== Protein content of the cortical plate of the developing human neocortex (1 to 286 of 2577) ==

The cortical plate is the outer layer of the developing neocortex, where newly born neurons settle and mature after migrating from the germinal zones. This tissue was microdissected from a specimen of human developing neocortex and analysed as technical aliquots. It was collected as a reference for the metabolic changes seen as cultured neural stem cells turn into neurons.

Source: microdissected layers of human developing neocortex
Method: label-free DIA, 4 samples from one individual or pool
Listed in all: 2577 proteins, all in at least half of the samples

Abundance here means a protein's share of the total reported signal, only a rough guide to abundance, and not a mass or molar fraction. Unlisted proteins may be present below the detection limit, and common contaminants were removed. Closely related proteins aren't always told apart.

RPS27A (Ubiquitin-ribosomal protein eS31 fusion protein): 1.3%; HSPA8 (Heat shock cognate 71 kDa protein): 0.72%; CRMP1 (Dihydropyrimidinase-related protein 1): 0.71%; HNRNPU (Heterogeneous nuclear ribonucleoprotein U): 0.66%; FSCN1 (Fascin): 0.64%; LMNB1 (Lamin-B1): 0.55%; TUBA4B (Tubulin-like protein alpha-4B): 0.54%; SFPQ (Splicing factor, proline- and glutamine-rich): 0.53%; ATP5F1A (ATP synthase F(1) complex subunit alpha, mitochondrial): 0.52%; HNRNPA2B1 (Heterogeneous nuclear ribonucleoproteins A2/B1): 0.51%; ATP5F1B (ATP synthase F(1) complex subunit beta, mitochondrial): 0.51%; MAP2 (Microtubule-associated protein 2): 0.49%; DHX9 (ATP-dependent RNA helicase A): 0.47%; HNRNPK (Heterogeneous nuclear ribonucleoprotein K): 0.47%; HNRNPA1 (Heterogeneous nuclear ribonucleoprotein A1): 0.47%; HSP90AB1 (Heat shock protein HSP 90-beta): 0.44%; DPYSL2 (Dihydropyrimidinase-related protein 2): 0.44%; YWHAZ (14-3-3 protein zeta/delta): 0.43%; HNRNPH3 (Heterogeneous nuclear ribonucleoprotein H3): 0.42%.
LDHB (L-lactate dehydrogenase B chain): 0.41%; VIM (Vimentin): 0.41%; DPYSL3 (Dihydropyrimidinase-related protein 3): 0.4%; ILF2 (Interleukin enhancer-binding factor 2): 0.4%; ILF3 (Interleukin enhancer-binding factor 3): 0.38%; MATR3 (Matrin-3): 0.37%; XRCC5 (X-ray repair cross-complementing protein 5): 0.37%; PAFAH1B3 (Platelet-activating factor acetylhydrolase IB subunit alpha1): 0.37%; HSP90AA1 (Heat shock protein HSP 90-alpha): 0.36%; MAP1B (Microtubule-associated protein 1B): 0.35%; LDHA (L-lactate dehydrogenase A chain): 0.34%; HNRNPD (Heterogeneous nuclear ribonucleoprotein D0): 0.33%; HNRNPA3 (Heterogeneous nuclear ribonucleoprotein A3): 0.33%; MDH2 (Malate dehydrogenase, mitochondrial): 0.33%; HP1BP3 (Heterochromatin protein 1-binding protein 3): 0.32%; RAN (GTP-binding nuclear protein Ran): 0.32%; HNRNPM (Heterogeneous nuclear ribonucleoprotein M): 0.32%; DPYSL5 (Dihydropyrimidinase-related protein 5): 0.31%; TPI1 (Triosephosphate isomerase): 0.29%.
TUBB6 (Tubulin beta-6 chain): 0.29%; TKT (Transketolase): 0.29%; RPL22 (Large ribosomal subunit protein eL22): 0.29%; STMN1 (Stathmin): 0.29%; SRSF2 (Serine/arginine-rich splicing factor 2): 0.29%; FUBP1 (Far upstream element-binding protein 1): 0.29%; SRSF7 (Serine/arginine-rich splicing factor 7): 0.29%; H1-4 (Histone H1.4): 0.29%; NONO (Non-POU domain-containing octamer-binding protein): 0.28%; EEF2 (Elongation factor 2): 0.28%; SRSF3 (Serine/arginine-rich splicing factor 3): 0.28%; PRDX2 (Peroxiredoxin-2): 0.28%; PRDX1 (Peroxiredoxin-1): 0.28%; HMGB1 (High mobility group protein B1): 0.28%; HSPE1 (10 kDa heat shock protein, mitochondrial): 0.28%; DDX17 (Probable ATP-dependent RNA helicase DDX17): 0.28%; DCX (Neuronal migration protein doublecortin): 0.27%; NCL (Nucleolin): 0.26%; TRIM28 (Transcription intermediary factor 1-beta): 0.26%.
RPS3 (Small ribosomal subunit protein uS3): 0.26%; CCT3 (T-complex protein 1 subunit gamma): 0.26%; RPSA (Small ribosomal subunit protein uS2): 0.26%; H1-10 (Histone H1.10): 0.26%; MACROH2A1 (Core histone macro-H2A.1): 0.25%; RPS9 (Small ribosomal subunit protein uS4): 0.25%; SUB1 (Activated RNA polymerase II transcriptional coactivator p15): 0.25%; HSP90B1 (Endoplasmin): 0.25%; SPEN (Msx2-interacting protein): 0.24%; MACROH2A2 (Core histone macro-H2A.2): 0.24%; PCBP1 (Poly(rC)-binding protein 1): 0.24%; RPS15A (Small ribosomal subunit protein uS8): 0.24%; PRKDC (DNA-dependent protein kinase catalytic subunit): 0.24%; RPS16 (Small ribosomal subunit protein uS9): 0.23%; RPL27A (Large ribosomal subunit protein uL15): 0.23%; HSPA1B (Heat shock 70 kDa protein 1B): 0.23%; HSPD1 (60 kDa heat shock protein, mitochondrial): 0.23%; GNA13 (Guanine nucleotide-binding protein subunit alpha-13): 0.23%; HMGB1P1 (High mobility group protein B1-like 1): 0.23%.
SNRPD3 (Small nuclear ribonucleoprotein Sm D3): 0.23%; XRCC6 (X-ray repair cross-complementing protein 6): 0.22%; RALY (RNA-binding protein Raly): 0.22%; EEF1A1 (Elongation factor 1-alpha 1): 0.22%; PEBP1 (Phosphatidylethanolamine-binding protein 1): 0.21%; RPS18 (Small ribosomal subunit protein uS13): 0.21%; SARNP (SAP domain-containing ribonucleoprotein): 0.21%; RACK1 (Small ribosomal subunit protein RACK1): 0.21%; HSP90AB3P (Putative heat shock protein HSP 90-beta-3): 0.21%; RPS13 (Small ribosomal subunit protein uS15): 0.21%; HBA1 (Hemoglobin subunit alpha): 0.2%; PARP1 (Poly [ADP-ribose] polymerase 1): 0.2%; H2AZ2 (Histone H2A.V): 0.2%; KHSRP (Far upstream element-binding protein 2): 0.2%; TMPO (Lamina-associated polypeptide 2, isoforms beta/gamma): 0.2%; ENO1 (Alpha-enolase): 0.2%; CCT8 (T-complex protein 1 subunit theta): 0.2%; PFN2 (Profilin-2): 0.19%; TOP2B (DNA topoisomerase 2-beta): 0.19%.
EEF1G (Elongation factor 1-gamma): 0.19%; SNRPD2 (Small nuclear ribonucleoprotein Sm D2): 0.19%; TCP1 (T-complex protein 1 subunit alpha): 0.19%; HNRNPR (Heterogeneous nuclear ribonucleoprotein R): 0.19%; UBA1 (Ubiquitin-like modifier-activating enzyme 1): 0.19%; H1-5 (Histone H1.5): 0.18%; CIRBP (Cold-inducible RNA-binding protein): 0.18%; PPIA (Peptidyl-prolyl cis-trans isomerase A): 0.18%; CLTC (Clathrin heavy chain 1): 0.18%; NCAM1 (Neural cell adhesion molecule 1): 0.18%; DYNC1H1 (Cytoplasmic dynein 1 heavy chain 1): 0.18%; GOT2 (Aspartate aminotransferase, mitochondrial): 0.18%; HNRNPUL2 (Heterogeneous nuclear ribonucleoprotein U-like protein 2): 0.18%; NPM1 (Nucleophosmin): 0.18%; CCT4 (T-complex protein 1 subunit delta): 0.17%; HSPA5 (Endoplasmic reticulum chaperone BiP): 0.17%; DBN1 (Drebrin): 0.17%; PGD (6-phosphogluconate dehydrogenase, decarboxylating): 0.17%; MT-CO2 (Cytochrome c oxidase subunit 2): 0.17%.
TUBA1A (Tubulin alpha-1A chain): 0.17%; CCT2 (T-complex protein 1 subunit beta): 0.17%; SF3B3 (Splicing factor 3B subunit 3): 0.17%; PKM (Pyruvate kinase PKM): 0.17%; UCHL1 (Ubiquitin carboxyl-terminal hydrolase isozyme L1): 0.17%; RAB7A (Ras-related protein Rab-7a): 0.17%; SRSF1 (Serine/arginine-rich splicing factor 1): 0.17%; RPS2 (Small ribosomal subunit protein uS5): 0.16%; RBMX (RNA-binding motif protein, X chromosome): 0.16%; CCT7 (T-complex protein 1 subunit eta): 0.16%; RAB11B (Ras-related protein Rab-11B): 0.16%; SLC25A3 (Solute carrier family 25 member 3): 0.16%; VCP (Transitional endoplasmic reticulum ATPase): 0.16%; GANAB (Neutral alpha-glucosidase AB): 0.16%; DDX5 (Probable ATP-dependent RNA helicase DDX5): 0.16%; RPL13 (Large ribosomal subunit protein eL13): 0.16%; DHX15 (ATP-dependent RNA helicase DHX15): 0.16%; MYEF2 (Myelin expression factor 2): 0.16%; GDI1 (Rab GDP dissociation inhibitor alpha): 0.16%.
EIF4A3 (Eukaryotic initiation factor 4A-III): 0.15%; RPL27 (Large ribosomal subunit protein eL27): 0.15%; PCBP2 (Poly(rC)-binding protein 2): 0.15%; FABP7 (Fatty acid-binding protein, brain): 0.15%; ATP5PO (ATP synthase peripheral stalk subunit OSCP, mitochondrial): 0.15%; HNRNPL (Heterogeneous nuclear ribonucleoprotein L): 0.15%; SNRPD1 (Small nuclear ribonucleoprotein Sm D1): 0.15%; PSPC1 (Paraspeckle component 1): 0.15%; DPYSL4 (Dihydropyrimidinase-related protein 4): 0.15%; RPS10 (Small ribosomal subunit protein eS10): 0.15%; YWHAG (14-3-3 protein gamma): 0.14%; CKB (Creatine kinase B-type): 0.14%; PHB2 (Prohibitin-2): 0.14%; SET (Protein SET): 0.14%; PRMT1 (Protein arginine N-methyltransferase 1): 0.14%; SYNCRIP (Heterogeneous nuclear ribonucleoprotein Q): 0.14%; HSPA9 (Stress-70 protein, mitochondrial): 0.14%; DDAH2 (Putative hydrolase DDAH2): 0.14%; RBM14 (RNA-binding protein 14): 0.14%.
HMGB3 (High mobility group protein B3): 0.14%; RPS3A (Small ribosomal subunit protein eS1): 0.14%; RPL10 (Large ribosomal subunit protein uL16): 0.14%; H4C1 (Histone H4): 0.14%; ELAVL1 (ELAV-like protein 1): 0.14%; LMNB2 (Lamin-B2): 0.14%; RPN1 (Dolichyl-diphosphooligosaccharide--protein glycosyltransferase subunit 1): 0.14%; PPIB (Peptidyl-prolyl cis-trans isomerase B): 0.14%; GAPDH (Glyceraldehyde-3-phosphate dehydrogenase): 0.13%; H1-2 (Histone H1.2): 0.13%; TUFM (Elongation factor Tu, mitochondrial): 0.13%; PGK1 (Phosphoglycerate kinase 1): 0.13%; DDOST (Dolichyl-diphosphooligosaccharide--protein glycosyltransferase 48 kDa subunit): 0.13%; CCT6A (T-complex protein 1 subunit zeta): 0.13%; U2AF2 (Splicing factor U2AF 65 kDa subunit): 0.13%; SETSIP (Protein SETSIP): 0.13%; HNRNPA0 (Heterogeneous nuclear ribonucleoprotein A0): 0.13%; PTBP2 (Polypyrimidine tract-binding protein 2): 0.13%; LRRC47 (Leucine-rich repeat-containing protein 47): 0.13%.
CCAR2 (Cell cycle and apoptosis regulator protein 2): 0.13%; RPS4X (Small ribosomal subunit protein eS4, X isoform): 0.13%; HNRNPH1 (Heterogeneous nuclear ribonucleoprotein H): 0.12%; RPL6 (Large ribosomal subunit protein eL6): 0.12%; NUDT21 (Cleavage and polyadenylation specificity factor subunit 5): 0.12%; SNRPB (Small nuclear ribonucleoprotein-associated proteins B and B'): 0.12%; RPL7 (Large ribosomal subunit protein uL30): 0.12%; RPL13A (Large ribosomal subunit protein uL13): 0.12%; NFIB (Nuclear factor 1 B-type): 0.12%; RAB33B (Ras-related protein Rab-33B): 0.12%; RPL26 (Large ribosomal subunit protein uL24): 0.12%; PDIA3 (Protein disulfide-isomerase A3): 0.12%; RPL15 (Large ribosomal subunit protein eL15): 0.12%; TBCB (Tubulin-folding cofactor B): 0.12%; CAND1 (Cullin-associated NEDD8-dissociated protein 1): 0.12%; ARPC4 (Actin-related protein 2/3 complex subunit 4): 0.12%; RUVBL2 (RuvB-like 2): 0.12%; PRKAR2B (cAMP-dependent protein kinase type II-beta regulatory subunit): 0.12%; VDAC2 (Non-selective voltage-gated ion channel VDAC2): 0.12%.
ATAT1 (Alpha-tubulin N-acetyltransferase 1): 0.12%; VPS35 (Vacuolar protein sorting-associated protein 35): 0.12%; DDX1 (ATP-dependent RNA helicase DDX1): 0.12%; BCL11B (B-cell lymphoma/leukemia 11B): 0.12%; RPL4 (Large ribosomal subunit protein uL4): 0.11%; AKR1B1 (Aldo-keto reductase family 1 member B1): 0.11%; FABP5 (Fatty acid-binding protein 5): 0.11%; PSMA7 (Proteasome subunit alpha type-7): 0.11%; H3C1 (Histone H3.1): 0.11%; PDIA6 (Protein disulfide-isomerase A6): 0.11%; GDI2 (Rab GDP dissociation inhibitor beta): 0.11%; HNRNPDL (Heterogeneous nuclear ribonucleoprotein D-like): 0.11%; H1-0 (Histone H1.0): 0.11%; H1-3 (Histone H1.3): 0.11%; INA (Alpha-internexin): 0.11%; TUBB3 (Tubulin beta-3 chain): 0.11%; STXBP1 (Syntaxin-binding protein 1): 0.11%; EIF4A1 (Eukaryotic initiation factor 4A-I): 0.11%; UBE2N (Ubiquitin-conjugating enzyme E2 N): 0.11%.
RPL24 (Large ribosomal subunit protein eL24): 0.11%; RBM39 (RNA-binding protein 39): 0.11%; PSMA8 (Proteasome subunit alpha-type 8): 0.11%; CFL1 (Cofilin-1): 0.11%; SNRPA1 (U2 small nuclear ribonucleoprotein A'): 0.11%; TUBB (Tubulin beta chain): 0.11%; IDH1 (Isocitrate dehydrogenase [NADP] cytoplasmic): 0.11%; CLTCL1 (Clathrin heavy chain 2): 0.11%; MDH1 (Malate dehydrogenase, cytoplasmic): 0.11%; CCT5 (T-complex protein 1 subunit epsilon): 0.11%; ALDOA (Fructose-bisphosphate aldolase A): 0.11%; TALDO1 (Transaldolase): 0.11%; DDX39B (Spliceosome RNA helicase DDX39B): 0.1%; DDX3X (ATP-dependent RNA helicase DDX3X): 0.1%; PFN1 (Profilin-1): 0.1%; RPS26 (Small ribosomal subunit protein eS26): 0.1%; ACO2 (Aconitate hydratase, mitochondrial): 0.1%; RPS23 (Small ribosomal subunit protein uS12): 0.1%; ANP32A (Acidic leucine-rich nuclear phosphoprotein 32 family member A): 0.1%.
RPL8 (Large ribosomal subunit protein uL2): 0.1%; HK1 (Hexokinase-1): 0.1%; API5 (Apoptosis inhibitor 5): 0.1%; DDX39A (ATP-dependent RNA helicase DDX39A): 0.1%; PPA1 (Inorganic pyrophosphatase): 0.1%; PHB1 (Prohibitin 1): 0.1%; RPS11 (Small ribosomal subunit protein uS17): 0.099%; ACOT7 (Cytosolic acyl coenzyme A thioester hydrolase): 0.099%; BUB3 (Mitotic checkpoint protein BUB3): 0.098%; RTCB (RNA-splicing ligase RtcB homolog): 0.098%; RPLP0 (Large ribosomal subunit protein uL10): 0.098%; HNRNPF (Heterogeneous nuclear ribonucleoprotein F): 0.097%; CS (Citrate synthase, mitochondrial): 0.097%; PABPC1 (Polyadenylate-binding protein 1): 0.097%; PA2G4 (Proliferation-associated protein 2G4): 0.097%; TP53BP1 (TP53-binding protein 1): 0.097%; GNAO1 (Guanine nucleotide-binding protein G(o) subunit alpha): 0.097%; SEPTIN5 (Septin-5): 0.096%; SSB (Lupus La protein): 0.096%.
GNB1 (Guanine nucleotide-binding protein G(I)/G(S)/G(T) subunit beta-1): 0.095%; EFTUD2 (116 kDa U5 small nuclear ribonucleoprotein component): 0.094%; STIP1 (Stress-induced-phosphoprotein 1): 0.094%; HBG2 (Hemoglobin subunit gamma-2): 0.094%; PSMB6 (Proteasome subunit beta type-6): 0.093%; PAFAH1B2 (Platelet-activating factor acetylhydrolase IB subunit alpha2): 0.093%; RPS8 (Small ribosomal subunit protein eS8): 0.093%; SF3B2 (Splicing factor 3B subunit 2): 0.092%; CSE1L (Exportin-2): 0.092%; AHCY (Adenosylhomocysteinase): 0.092%; PSMB1 (Proteasome subunit beta type-1): 0.091%; ATP6V1A (V-type proton ATPase catalytic subunit A): 0.091%; CARHSP1 (Calcium-regulated heat-stable protein 1): 0.091%; ATP5F1C (ATP synthase F(1) complex subunit gamma, mitochondrial): 0.091%; RPL3 (Large ribosomal subunit protein uL3): 0.09%; AK1 (Adenylate kinase isoenzyme 1): 0.09%; PRPF8 (Pre-mRNA-processing-splicing factor 8): 0.09%; PSMA6 (Proteasome subunit alpha type-6): 0.089%; SF3B1 (Splicing factor 3B subunit 1): 0.089%.
RPL10A (Large ribosomal subunit protein uL1): 0.089%; ANP32CP (Putative uncharacterized protein ANP32CP): 0.089%; ST13 (Hsc70-interacting protein): 0.088%; SEPTIN3 (Neuronal-specific septin-3): 0.088%; DDX3Y (ATP-dependent RNA helicase DDX3Y): 0.088%; PSMD2 (26S proteasome non-ATPase regulatory subunit 2): 0.088%; PSMA4 (Proteasome subunit alpha type-4): 0.088%; NIPSNAP1 (Protein NipSnap homolog 1): 0.088%; GPD2 (Glycerol-3-phosphate dehydrogenase, mitochondrial): 0.087%; SRSF6 (Serine/arginine-rich splicing factor 6): 0.087%; PRPF19 (Pre-mRNA-processing factor 19): 0.087%; RPS26P11 (Putative ribosomal protein eS26-like): 0.086%; TRA2A (Transformer-2 protein homolog alpha): 0.086%; U2AF1 (Splicing factor U2AF 35 kDa subunit): 0.086%; IDH2 (Isocitrate dehydrogenase [NADP], mitochondrial): 0.086%; SEPTIN7 (Septin-7): 0.086%; UQCRC1 (Cytochrome b-c1 complex subunit 1, mitochondrial): 0.085%; PSIP1 (PC4 and SFRS1-interacting protein): 0.085%; ALYREF (THO complex subunit 4): 0.085%.
LANCL1 (Glutathione S-transferase LANCL1): 0.084%.

Microtubule-associated and growth-cone proteins typical of young neurons rank high, including MAP2, MAP1B, stathmin and several collapsin response mediator proteins (CRMP1, DPYSL2, DPYSL3, DPYSL5). Both lactate dehydrogenase chains and ATP synthase subunits sit near the top. All aliquots come from a single specimen.